Title: COPS7A, COP9 signalosome subunit 7A, Equus caballus

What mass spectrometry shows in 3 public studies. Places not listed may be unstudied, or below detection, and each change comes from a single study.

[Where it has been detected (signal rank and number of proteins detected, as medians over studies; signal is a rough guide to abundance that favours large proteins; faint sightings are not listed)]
right atrium  no. 1000 of 4800 (1 study)
left atrium  no. 1200 of 4500 (1 study)
left ventricle  no. 1200 of 4500 (1 study)
right ventricle  no. 1200 of 4600 (1 study)
myofibroblasts  no. 1900 of 3200 (1 study)
superficial digital flexor tendon  no. 2700 of 4600 (1 study)